Probable protein adenylyltransferase Fic (fic), Escherichia coli

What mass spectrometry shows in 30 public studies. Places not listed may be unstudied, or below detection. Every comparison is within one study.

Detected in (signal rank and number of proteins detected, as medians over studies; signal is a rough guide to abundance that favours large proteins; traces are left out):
cultured cells (Escherichia coli with Escherichia phage hildybeyeler); #780 of 2400 (1 study)
biofilm; #740 of 2100 (2 studies, 640 to 830)
cultured cells; #910 of 2100 (24 studies, middle half 690 to 1100)

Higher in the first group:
uropathogenic Escherichia coli CFT073 cells grown in MOPS glucose minimal medium | fur deletion vs wild type, anaerobic growth | 1.7× (n=3)
Escherichia coli K-12 DH5α cells grown in M9LB medium | early stationary phase vs exponential phase | 1.7× (n=3)
soluble fraction of E. coli delta metC cells grown in minimal medium to stationary phase | Resc4 expression vs natural metC expression | 2.4× (n=3)

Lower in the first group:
biofilms of Escherichia coli strain Ec223 | TMN vs water control | 1.8× (n=4)
Escherichia coli K-12 DH5α cells grown in M9LB medium | exponential phase vs lag phase | 1.3× (n=3)
Escherichia coli K-12 MG1655 cells grown in Gutnick minimal medium and nitrogen-starved for 24 h | sdsR deletion vs wild type | 1.4× (n=3)
Escherichia coli K-12 MG1655 cells grown in Gutnick minimal medium and nitrogen-starved for 24 h | hfq deletion vs wild type | 5.7× (n=3)
Escherichia coli BW25113 cells grown anaerobically in LB with nitrate | tusA deletion vs wild type | 3.5× (n=3)
Escherichia coli BW25113 cells grown anaerobically in LB with nitrate | mnmA deletion vs wild type | 3.1× (n=3)
Escherichia coli BW25113 cells grown in M9 minimal medium | glucose plus casamino acids vs glucose only, argR deletion | quantified only in argR glucose (n=3)
Escherichia coli cells grown in M9 minimal medium | glucose plus casamino acids vs glucose only, strain LY177 | 2.6× (n=3)
Escherichia coli BLR(DE3) cells grown in Luria Bertani broth | stationary phase (22 h) vs exponential phase (3 h) | 8.5× (n=5)

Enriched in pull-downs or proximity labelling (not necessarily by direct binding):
soluble lysate of Escherichia coli on Ni-NTA columns | Resc4 pull-down vs column without bait | quantified only in Resc4 bait (n=2)